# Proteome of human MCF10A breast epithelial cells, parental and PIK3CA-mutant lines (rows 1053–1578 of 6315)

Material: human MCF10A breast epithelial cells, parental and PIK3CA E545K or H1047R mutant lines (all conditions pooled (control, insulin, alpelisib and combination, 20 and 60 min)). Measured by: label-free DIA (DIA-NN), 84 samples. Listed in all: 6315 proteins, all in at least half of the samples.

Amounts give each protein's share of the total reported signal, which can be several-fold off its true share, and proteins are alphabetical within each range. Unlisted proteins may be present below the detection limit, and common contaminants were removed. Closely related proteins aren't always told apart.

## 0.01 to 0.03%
ABCE1
ACAA1
ACAT2
ACSF2
ADRM1
AFDN
AGK
AGPS
AIMP2
AKAP17A
AKR1B1
ALDH9A1
ANXA3
AP1B1
AP1G1
AP1M1
APEX1
APRT
ARCN1
ARL8A
ARPC1B
ARPC5L
ASAH1
ATP5MK
BAIAP2
BAZ1B
BCAT2
BCL2L13
BCL7C
BRIX1
C11orf98
CACYBP
CAND1
CAPZA2
CAV2
CBX1
CCAR1
CCDC50
CD46
CD47
CD99
CDC5L
CDH3
CELF1
CHCHD2
CHD4
CHLSN
CHTOP
CIRBP
CLASP1
CLIP1
CLPP
COL6A3
COLGALT1
COPG1
COPZ1
COQ6
CPNE3
CRYZ
CSTB
CSTF2
CTBP1
CTCF
CUTA
CYFIP1
CYP51A1
DAG1
DAPK1
DBI
DDX23
DDX46
DDX54
DERL1
DHCR24
DIABLO
DIAPH1
DIDO1
DNAJC11
DSC2
EEA1
EIF2S2
EIF3F
EIF3G
EIF3H
EIF3I
EIF3K
EIF4A2
EIF4B
EIF4G2
EIF4H
ELOB
EMC1
ERGIC1
ERH
ERLIN2
ESD
ESRP1
ESYT2
EVPL
FEN1
FIS1
FKBP3
FKBP8
FTSJ3
GADD45GIP1
GALNT2
GARS1
GATD3
GBA1
GET3
GLG1
GLUL
GRN
GTPBP4
H1-0
H1-1
HCFC1
HEATR1
HLA-B
HMGB2
HMGB3
HMOX2
HPCAL1
HSDL2
HTATIP2
IDH1
ILK
IMP4
IMPDH1
IMPDH2
ITGA2
ITPR3
KGD4
KRR1
KTN1
LAMA5
LAMB1
LAMC2
LASP1
LGALS3BP
LRPAP1
LSM6
LTA4H
LUZP1
LYAR
LYN
MAGT1
MAPRE1
MAT2A
MBNL1
MBOAT7
MCCC2
MCM5
MCM6
MESD
MFN2
MISP
MLEC
MMP14
MOGS
MPDU1
MPST
MRPL13
MRPL14
MRPL15
MRPL16
MRPL18
MRPL23
MRPL27
MRPL37
MRPL39
MRPL4
MRPL40
MRPL41
MRPL47
MRPL49
MRPL53
MRPS15
MRPS18B
MRPS22
MRPS23
MRPS24
MRPS30
MRPS33
MRPS7
MRTO4
MT-ATP8
MTX2
MVP
MYH14
MYO1D
NAP1L1
NARS1
NASP
NCOR2
NDUFA12
NDUFA2
NDUFB6
NDUFB7
NDUFB9
NDUFS6
NDUFS7
NECTIN1
NENF
NOC2L
NOC3L
NOP10
NPC1
NQO1
NSUN2
NUDT19
NUDT21
NUMA1
NUP107
NUP205
OPA1
OPA3
OSBPL8
OSTC
P4HA2
PAICS
PARN
PCNA
PDCD10
PDCD6
PDHX
PEBP1
PES1
PFKP
PGD
PI4KA
PLD3
PML
PNN
PPIC
PPIE
PPIF
PPP2CA
PREB
PRPF31
PRPF40A
PRXL2A
PSCA
PSEN2
PSMA5
PSMA6
PSMC2
PSMC6
PSMD12
PSMD14
PSMD2
PSMD7
PSME1
PSPC1
PTCD3
PTPN1
PYCR2
RAB21
RAB3D
RAB5A
RAB8A
RAC2
RAD50
RANBP1
RANGAP1
RBM25
RBM26
RCC2
RCN2
RECQL
RER1
REXO2
RFC5
RHOG
RNH1
RPL7L1
RPP38
RPS27L
RRP1B
RRP8
RTCB
RTRAF
S100A8
SACM1L
SAMM50
SCAMP2
SCARB1
SCD
SCD5
SCEL
SCO2
SEC13
SEC63
SF3A2
SF3B6
SFSWAP
SLC2A1
SLC30A1
SLC35A4
SLIRP
SMARCA5
SMARCB1
SMC1A
SMC3
SNRNP40
SNRPB2
SNRPC
SNRPE
SPCS1
SPTLC1
SQSTM1
SRC
SRPRB
SRRM1
SRRT
SRSF11
STAT1
STT3B
STX12
SUN2
SYNGR2
TAPBP
TARS1
TCERG1
TFIP11
TGFBI
TIAL1
TIMM44
TIMM50
TLN1
TMEM11
TMEM165
TMEM30A
TMEM33
TMX2
TOE1
TOP2B
TP53I3
TPD52L2
TRIM21
TRIOBP
TXNDC17
UBE2D3
UBE2V2
UBL5
UBQLN1
UBTF
UCHL5
UFL1
UGGT1
UGP2
UPF1
UQCR10
USO1
UTP18
VARS1
VPS29
VWA8
WBP11
WDFY1
XPNPEP3
XPO1
ZDHHC5
ZMPSTE24
ZNF324
ZNF326

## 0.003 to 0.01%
ABCD3
ABHD10
ABI1
ACBD3
ACTBL2
ACTR1A
ADAM10
ALG5
ALPP
ANP32E
APH1A
ARHGEF2
ARL1
ATAD3B
ATP11B
ATP6V1A
BOP1
BZW1
CAST
CCDC71
CDK12
CDV3
CERS2
CLIC3
CLPTM1
CLPX
COA6
COPE
CPSF7
CSTF3
CTNNBL1
CTSA
CWC15
CYBRD1
DDB2
DDX27
DDX6
DHRS7
DNAJB1
DNAJC13
DNAJC8
DNASE2
DPM3
DUSP23
ECI2
EHMT2
EMC4
EMC8
ENSA
EXOSC4
FAM136A
FDX1
FECH
FLOT2
GCDH
GNA13
GNAQ
GOLGA2
GPC1
HEXA
IBA57
IPO5
ITGAV
LARS2
LDLR
LEMD2
LPP
LSM7
M6PR
MAT2B
MAVS
MBD2
MECR
MIDEAS
MRPL46
MRPL54
MRPS11
MRPS17
MTHFD1
NAPA
NCKAP1
NDUFAF3
NDUFB5
NFIC
NHSL3
NME3
NOL6
NOP53
NPEPPS
NSA2
NUP35
OLA1
OXA1L
PABPC4
PDCD6IP
PDLIM1
PDLIM2
PDLIM7
PDXDC1
PFN2
PGM1
PHF6
PLAA
PLIN3
POLDIP2
PPP1R13L
PPP3CA
PRNP
PRP4K
PRPF3
PRPF6
PSMB4
PSMB5
PSMD1
PSMD3
PSMD6
PWP2
PYCR1
QDPR
RAB9A
RALA
RCL1
RHOT2
RNPEP
RPS29
RRAS2
RRP1
SAE1
SAP30
SARS2
SCARB2
SCFD1
SDF2L1
SEC31A
SEPTIN11
SERPINA3
SF1
SF3B5
SLC25A29
SLTM
SP100
SPRYD4
SPTBN2
SRP72
SUPV3L1
TACO1
TAP1
TAX1BP3
TFG
TIMM10
TMEM97
TMX4
TOR1AIP2
TWF1
UBE2M
UNC93B1
UTP15
VASP
XRN2
YARS1